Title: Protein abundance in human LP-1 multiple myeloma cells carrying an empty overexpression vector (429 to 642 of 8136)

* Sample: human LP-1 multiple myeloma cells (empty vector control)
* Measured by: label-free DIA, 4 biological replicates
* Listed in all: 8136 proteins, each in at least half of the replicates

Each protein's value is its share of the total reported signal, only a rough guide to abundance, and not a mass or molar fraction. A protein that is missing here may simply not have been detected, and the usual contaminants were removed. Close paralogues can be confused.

gene	description	amount (%)
CHORDC1	Cysteine and histidine-rich domain-containing protein 1	0.039
GSTO1	Glutathione S-transferase omega-1	0.039
SAP18	Histone deacetylase complex subunit SAP18	0.038
KBTBD11	Kelch repeat and BTB domain-containing protein 11	0.038
ACLY	ATP-citrate synthase	0.038
SRI	Sorcin	0.038
VDAC1	Non-selective voltage-gated ion channel VDAC1	0.038
RPS11	Small ribosomal subunit protein uS17	0.038
TRAPPC12	Trafficking protein particle complex subunit 12	0.038
FLNA	Filamin-A	0.038
TAF15	TATA-binding protein-associated factor 2N	0.038
PFKP	ATP-dependent 6-phosphofructokinase, platelet type	0.037
STOML2	Stomatin-like protein 2, mitochondrial	0.037
EIF4A2	Eukaryotic initiation factor 4A-II	0.037
FKBP4	Peptidyl-prolyl cis-trans isomerase FKBP4	0.037
PXK	PX domain-containing protein kinase-like protein	0.037
WDR1	WD repeat-containing protein 1	0.037
HLA-DPA1	HLA class II histocompatibility antigen, DP alpha 1 chain	0.037
ARPC3	Actin-related protein 2/3 complex subunit 3	0.037
SRSF9	Serine/arginine-rich splicing factor 9	0.037
GLUD1	Glutamate dehydrogenase 1, mitochondrial	0.037
APOL2	Apolipoprotein L2	0.037
ANXA5	Annexin A5	0.037
MARS1	Methionine--tRNA ligase, cytoplasmic	0.037
NUDT5	ADP-sugar pyrophosphatase	0.036
PMVK	Phosphomevalonate kinase	0.036
MRPL12	Large ribosomal subunit protein bL12m	0.036
ATP5PD	ATP synthase peripheral stalk subunit d, mitochondrial	0.036
KARS1	Lysine--tRNA ligase	0.036
COQ8A	Atypical kinase COQ8A, mitochondrial	0.036
RTCB	RNA-splicing ligase RtcB homolog	0.036
DAZAP1	DAZ-associated protein 1	0.036
HNRNPH3	Heterogeneous nuclear ribonucleoprotein H3	0.036
DARS1	Aspartate--tRNA ligase, cytoplasmic	0.036
H2AC21	Histone H2A type 2-B	0.036
ST13	Hsc70-interacting protein	0.036
NOP56	Nucleolar protein 56	0.036
PSMC3	26S proteasome regulatory subunit 6A	0.036
SNRPA1	U2 small nuclear ribonucleoprotein A'	0.035
UBE2M	NEDD8-conjugating enzyme Ubc12	0.035
P4HA1	Prolyl 4-hydroxylase subunit alpha-1	0.035
IDH2	Isocitrate dehydrogenase [NADP], mitochondrial	0.035
PRDX4	Peroxiredoxin-4	0.035
PDHB	Pyruvate dehydrogenase E1 component subunit beta, mitochondrial	0.035
TARDBP	TAR DNA-binding protein 43	0.035
YARS1	Tyrosine--tRNA ligase, cytoplasmic	0.035
HSD17B10	3-hydroxyacyl-CoA dehydrogenase type-2	0.035
PDCD5	Programmed cell death protein 5	0.035
PSPC1	Paraspeckle component 1	0.035
MBNL1	Muscleblind-like protein 1	0.034
PSMA5	Proteasome subunit alpha type-5	0.034
ATP5MG	ATP synthase F(0) complex subunit g, mitochondrial	0.034
MCM2	DNA replication licensing factor MCM2	0.034
PYCR1	Pyrroline-5-carboxylate reductase 1, mitochondrial	0.034
MCM7	DNA replication licensing factor MCM7	0.034
RAP1A	Ras-related protein Rap-1A	0.034
SSR1	Translocon-associated protein subunit alpha	0.034
NAXE	NAD(P)H-hydrate epimerase	0.034
FARSB	Phenylalanine--tRNA ligase beta subunit	0.034
TBCA	Tubulin-specific chaperone A	0.033
SRRM2	Serine/arginine repetitive matrix protein 2	0.033
USP14	Ubiquitin carboxyl-terminal hydrolase 14	0.033
NAP1L4	Nucleosome assembly protein 1-like 4	0.033
PNP	Purine nucleoside phosphorylase	0.033
JPT1	Jupiter microtubule associated homolog 1	0.033
ANXA6	Annexin A6	0.033
ALDH9A1	4-trimethylaminobutyraldehyde dehydrogenase	0.033
ERO1A	ERO1-like protein alpha	0.033
TAPBP	Tapasin	0.033
UBE2N	Ubiquitin-conjugating enzyme E2 N	0.033
DLD	Dihydrolipoyl dehydrogenase, mitochondrial	0.033
NUTF2	Nuclear transport factor 2	0.033
ACTR2	Actin-related protein 2	0.032
LSM7	U6 snRNA-associated Sm-like protein LSm7	0.032
DYNLL2	Dynein light chain 2, cytoplasmic	0.032
UBQLN4	Ubiquilin-4	0.032
ARPC5	Actin-related protein 2/3 complex subunit 5	0.032
PSMD14	26S proteasome non-ATPase regulatory subunit 14	0.032
AIMP2	Aminoacyl tRNA synthase complex-interacting multifunctional protein 2	0.032
DCTPP1	dCTP pyrophosphatase 1	0.032
ERP44	Endoplasmic reticulum resident protein 44	0.032
CSE1L	Exportin-2	0.032
UCHL5	Ubiquitin carboxyl-terminal hydrolase isozyme L5	0.032
MAP4	Microtubule-associated protein 4	0.032
YBX3	Y-box-binding protein 3	0.032
ACO2	Aconitate hydratase, mitochondrial	0.032
ANP32B	Acidic leucine-rich nuclear phosphoprotein 32 family member B	0.032
UBE2I	SUMO-conjugating enzyme UBC9	0.031
AIP	AH receptor-interacting protein	0.031
UAP1	UDP-N-acetylhexosamine pyrophosphorylase	0.031
LARS1	Leucine--tRNA ligase, cytoplasmic	0.031
EIF3J	Eukaryotic translation initiation factor 3 subunit J	0.031
TBC1D8B	TBC1 domain family member 8B	0.031
DDOST	Dolichyl-diphosphooligosaccharide--protein glycosyltransferase 48 kDa subunit	0.031
HINT2	Adenosine 5'-monophosphoramidase HINT2	0.031
CYC1	Cytochrome c1, heme protein, mitochondrial	0.031
SEPTIN9	Septin-9	0.031
TCEA1	Transcription elongation factor A protein 1	0.031
PSMC1	26S proteasome regulatory subunit 4	0.031
PSMD1	26S proteasome non-ATPase regulatory subunit 1	0.031
UBE2L6	Ubiquitin/ISG15-conjugating enzyme E2 L6	0.031
AIMP1	Aminoacyl tRNA synthase complex-interacting multifunctional protein 1	0.031
EIF3F	Eukaryotic translation initiation factor 3 subunit F	0.031
PFDN2	Prefoldin subunit 2	0.03
RPS10	Small ribosomal subunit protein eS10	0.03
BCLAF1	Bcl-2-associated transcription factor 1	0.03
S100A11	Protein S100-A11	0.03
PSME3	Proteasome activator complex subunit 3	0.03
SF3A1	Splicing factor 3A subunit 1	0.03
CAPRIN1	Caprin-1	0.03
PSMC2	26S proteasome regulatory subunit 7	0.03
EPRS1	Bifunctional glutamate/proline--tRNA ligase	0.03
SF3B3	Splicing factor 3B subunit 3	0.03
SNRPC	U1 small nuclear ribonucleoprotein C	0.03
ETFB	Electron transfer flavoprotein subunit beta	0.03
PPP2R1A	Serine/threonine-protein phosphatase 2A 65 kDa regulatory subunit A alpha isoform	0.03
PSMD4	26S proteasome non-ATPase regulatory subunit 4	0.03
TXNDC17	Thioredoxin domain-containing protein 17	0.03
MAPRE1	Microtubule-associated protein RP/EB family member 1	0.03
RCC1	Regulator of chromosome condensation	0.03
LSM6	U6 snRNA-associated Sm-like protein LSm6	0.03
CSNK2B	Casein kinase II subunit beta	0.03
RPS26	Small ribosomal subunit protein eS26	0.03
HINT1	Adenosine 5'-monophosphoramidase HINT1	0.03
HGF	Hepatocyte growth factor	0.03
SOD2	Superoxide dismutase [Mn], mitochondrial	0.03
GMPS	GMP synthase [glutamine-hydrolyzing]	0.029
LPXN	Leupaxin	0.029
MYOC	Myocilin	0.029
RPA3	Replication protein A 14 kDa subunit	0.029
RPN1	Dolichyl-diphosphooligosaccharide--protein glycosyltransferase subunit 1	0.029
SUMF2	Inactive C-alpha-formylglycine-generating enzyme 2	0.029
SSRP1	FACT complex subunit SSRP1	0.029
DHX33	ATP-dependent RNA helicase DHX33	0.029
TRA2A	Transformer-2 protein homolog alpha	0.029
ACAT2	Acetyl-CoA acetyltransferase, cytosolic	0.029
API5	Apoptosis inhibitor 5	0.029
CD70	CD70 antigen	0.029
EIF4B	Eukaryotic translation initiation factor 4B	0.029
MAT2A	S-adenosylmethionine synthase isoform type-2	0.029
LSM4	U6 snRNA-associated Sm-like protein LSm4	0.029
HDAC2	Histone deacetylase 2	0.029
SCAMP3	Secretory carrier-associated membrane protein 3	0.029
EZR	Ezrin	0.029
AK4	Adenylate kinase 4, mitochondrial	0.029
RNH1	Ribonuclease inhibitor	0.028
FAM162A	Protein FAM162A	0.028
MYDGF	Myeloid-derived growth factor	0.028
MACROH2A1	Core histone macro-H2A.1	0.028
PPP1CA	Serine/threonine-protein phosphatase PP1-alpha catalytic subunit	0.028
FARSA	Phenylalanine--tRNA ligase alpha subunit	0.028
HLA-DPB1	HLA class II histocompatibility antigen, DP beta 1 chain	0.028
SIDT2	SID1 transmembrane family member 2	0.028
PAK2	Serine/threonine-protein kinase PAK 2	0.028
CBR1	Carbonyl reductase [NADPH] 1	0.028
GTF2I	General transcription factor II-I	0.028
PSMD2	26S proteasome non-ATPase regulatory subunit 2	0.028
RPL36AL	Ribosomal protein eL42-like	0.028
PFKL	ATP-dependent 6-phosphofructokinase, liver type	0.028
RSL1D1	Ribosomal L1 domain-containing protein 1	0.028
HADH	Hydroxyacyl-coenzyme A dehydrogenase, mitochondrial	0.028
SAE1	SUMO-activating enzyme subunit 1	0.028
DPYSL2	Dihydropyrimidinase-related protein 2	0.028
IRF4	Interferon regulatory factor 4	0.027
PSMD11	26S proteasome non-ATPase regulatory subunit 11	0.027
SCP2	Sterol carrier protein 2	0.027
HMGA1	High mobility group protein HMG-I/HMG-Y	0.027
EIF5	Eukaryotic translation initiation factor 5	0.027
SSBP1	Single-stranded DNA-binding protein, mitochondrial	0.027
ARF1	ADP-ribosylation factor 1	0.027
IARS1	Isoleucine--tRNA ligase, cytoplasmic	0.027
NSUN2	RNA cytosine C(5)-methyltransferase NSUN2	0.027
EIF4A3	Eukaryotic initiation factor 4A-III	0.027
SF3B1	Splicing factor 3B subunit 1	0.027
GNA13	Guanine nucleotide-binding protein subunit alpha-13	0.027
KPNA2	Importin subunit alpha-1	0.027
APOBEC3B	DNA dC->dU-editing enzyme APOBEC-3B	0.027
H1-3	Histone H1.3	0.027
RTRAF	RNA transcription, translation and transport factor protein	0.027
ADA	Adenosine deaminase	0.027
CMPK1	UMP-CMP kinase	0.027
ELOB	Elongin-B	0.026
CDC42	Cell division control protein 42 homolog	0.026
ATP5PF	ATP synthase peripheral stalk subunit F6, mitochondrial	0.026
RBM25	RNA-binding protein 25	0.026
ATP1A1	Sodium/potassium-transporting ATPase subunit alpha-1	0.026
LRRC59	Leucine-rich repeat-containing protein 59	0.026
SRP9	Signal recognition particle 9 kDa protein	0.026
PSMB2	Proteasome subunit beta type-2	0.026
ETFA	Electron transfer flavoprotein subunit alpha, mitochondrial	0.026
NSF	Vesicle-fusing ATPase	0.026
SMARCC1	SWI/SNF complex subunit SMARCC1	0.026
AKR1E2	1,5-anhydro-D-fructose reductase	0.026
RRM2	Ribonucleoside-diphosphate reductase subunit M2	0.026
RBM8A	RNA-binding protein 8A	0.026
CD74	HLA class II histocompatibility antigen gamma chain	0.026
UFM1	Ubiquitin-fold modifier 1	0.026
SAFB	Scaffold attachment factor B1	0.026
PSMC4	26S proteasome regulatory subunit 6B	0.025
HLA-DQB1	HLA class II histocompatibility antigen, DQ beta 1 chain	0.025
RAB2A	Ras-related protein Rab-2A	0.025
HCLS1	Hematopoietic lineage cell-specific protein	0.025
SF1	Splicing factor 1	0.025
SEPTIN11	Septin-11	0.025
GNB1	Guanine nucleotide-binding protein G(I)/G(S)/G(T) subunit beta-1	0.025
IGLL5	Immunoglobulin lambda-like polypeptide 5	0.025
ATP5F1D	ATP synthase F(1) complex subunit delta, mitochondrial	0.025
GATD3	Glutamine amidotransferase-like class 1 domain-containing protein 3, mitochondrial	0.025
THRAP3	Thyroid hormone receptor-associated protein 3	0.025
OAT	Ornithine aminotransferase, mitochondrial	0.025
EIF2S3	Eukaryotic translation initiation factor 2 subunit 3	0.025
PPP1CB	Serine/threonine-protein phosphatase PP1-beta catalytic subunit	0.025
DDX1	ATP-dependent RNA helicase DDX1	0.025
DDX39B	Spliceosome RNA helicase DDX39B	0.025